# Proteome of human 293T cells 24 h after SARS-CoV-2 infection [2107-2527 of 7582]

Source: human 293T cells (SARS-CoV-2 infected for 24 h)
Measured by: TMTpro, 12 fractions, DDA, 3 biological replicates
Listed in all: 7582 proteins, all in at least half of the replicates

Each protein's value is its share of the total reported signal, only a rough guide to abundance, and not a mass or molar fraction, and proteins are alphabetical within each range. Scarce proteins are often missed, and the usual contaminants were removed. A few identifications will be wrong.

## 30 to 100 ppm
A1CF
AAMP
AARSD1
ACAA1
ACBD5
AGFG1
AKAP13
AKAP8
AKAP9
ALDOC
ALKBH5
ANAPC5
ANKLE2
ANPEP
AP2S1
APOO
ARF6
ARFGAP3
ARFGEF2
ARHGAP1
ARHGAP17
ARID2
ARL3
ARMCX3
ASH2L
ATG3
ATP5ME
ATPAF1
ATXN2
BABAM2
BAIAP2
BANF1
BCAM
BCAT1
BCAT2
BCKDHA
BCS1L
BLM
BRD4
BUB1B
C11orf98
CAMK2D
CAPN2
CAPZA2
CASP3
CBFB
CCDC12
CD47
CD63
CDC123
CDC40
CDCA8
CENPF
CFAP97
CHD1L
CHD8
CIAO1
CIT
CLNS1A
CLPTM1L
CLTB
CMTR1
COPE
COPZ1
COQ8A
COX7A2L
CPVL
CRTAP
CUL5
CXADR
CYBA
DBT
DCAF7
DDAH1
DDI2
DDX49
DDX51
DHRS7
DHX57
DIABLO
DICER1
DLG1
DMAP1
DNAJA3
DNAJB6
DNAJC1
DYNLRB1
EBP
ECHDC1
EED
EEFSEC
EFHD2
EGFR
EHMT1
EIF2B2
EIF2B5
ELOA
ELP3
EMD
EPHA2
EPS15L1
ERAL1
ERAP1
ERBIN
ERC1
ERCC3
ERCC6L
EXOSC2
EXOSC5
EXOSC9
FABP1
FAH
FAHD1
FAHD2A
FANCD2
FARP1
FASTKD2
FASTKD5
FBXO22
FDX1
FDXR
FECH
FIP1L1
FKBP2
FKBP9
FNTA
FOXRED1
FRG1
FUNDC2
FXR2
G3BP2
GALK1
GATB
GBA1
GCSH
GDI1
GEMIN6
GGCT
GGCX
GHITM
GINS3
GINS4
GK
GLB1
GLUL
GMPPB
GNA11
GNA13
GNAI3
GNPTAB
GOLGA3
GOSR1
GPRIN1
GPT2
GSTM2
GTF2F1
GUSB
H1-2
H1-4
HACL1
HDDC3
HERC2
HEXIM1
HGH1
HIRIP3
HLTF
HMGCL
HNRNPCL1
HPF1
HSPA14
HTATIP2
HTT
ICAM1
IMP3
INTS1
INTS3
IPO11
IRF2BP2
IRGQ
ISCU
IST1
ISY1
ISYNA1
ITGA6
ITPA
KDELR1
KIF21A
KIF22
KPNA1
KPNA6
KRR1
KYAT3
LACTB
LACTB2
LAMTOR2
LAMTOR3
LCLAT1
LGALS3
LIN28B
LIN7C
LRRFIP1
LSG1
LSM12
LTV1
LYPLA2
MAN1A1
MAP1A
MAP1S
MAP2K1
MAPK14
MAVS
ME1
MGA
MIA2
MICU1
MOB1B
MON2
MORF4L2
MRM3
MRPL10
MRPL21
MRPL22
MRPL4
MRPL58
MRPS10
MRPS2
MRPS33
MRRF
MSMO1
MTA1
MTX1
MTX2
MYEF2
MYG1
NAE1
NAPG
NARS2
NBAS
NBN
NCDN
NDRG1
NDUFA10
NDUFA8
NDUFAF1
NDUFB6
NDUFB9
NDUFC2
NDUFS4
NDUFS6
NDUFV2
NELFE
NF1
NHLRC2
NIF3L1
NLE1
NME4
NOP9
NPC1
NPM3
NSD3
NSRP1
NT5DC2
NTMT1
NUBPL
NUDCD2
NUP35
NUSAP1
ORC2
ORC3
ORC5
OTULIN
OXSR1
PAIP1
PARD3
PAWR
PDCD4
PDPR
PECR
PFKL
PHPT1
PIK3C2A
PIK3R4
PIR
PITHD1
PKP2
PLAA
PLBD2
PLCG1
PLEKHA5
PLK1
PLXNB2
PMM2
PMVK
PNPO
POFUT1
POLE
POLR2G
PPIL4
PPP2CA
PPP2R5D
PPP4C
PPT1
PRC1
PRKRA
PRORP
PRXL2A
PSME3IP1
PSME4
PTK7
PUM1
PUS1
QKI
QPRT
QRSL1
RAB2A
RABEP1
RAP1A
RBBP5
RBM6
RETSAT
REV1
RHOG
RHOT1
RMDN3
RNMT
ROCK1
RPA3
RPRD1A
RRS1
RSU1
RTF2
S100A10
SAAL1
SAP30BP
SC5D
SCAF11
SCARB1
SCCPDH
SDE2
SDF2L1
SDHC
SEC61A1
SEC62
SFN
SFXN4
SHTN1
SKIC2
SLC35A4
SLC39A14
SLC7A5
SMAD4
SMARCAD1
SMARCB1
SMARCD1
SMARCE1
SNX12
SNX17
SPAG5
SPOUT1
SPRYD4
SPTLC2
SRBD1
SRFBP1
SSR1
STAG1
STX12
STX7
SUMF2
SUZ12
SYNE2
TACC3
TATDN1
TBC1D13
TBCB
TCF20
TELO2
TES
TFB1M
THEM6
TLE3
TMED4
TMEM126A
TMEM192
TMEM30A
TMTC3
TNKS1BP1
TOX4
TPM4
TRIM24
TRIM33
TRMT1
TRNT1
TTC38
TUBA1A
TXN2
TXNL4A
TYMS
UBA3
UBE2C
UBE2V2
UBL4A
UCHL3
USP22
USP48
UTP23
UTP25
VAMP3
VARS2
VIRMA
WDFY1
WDR6
WDR77
WNK1
YJU2
YKT6
YTHDC2
ZC3H13
ZMAT2
ZNF207
ZNF512
ZPR1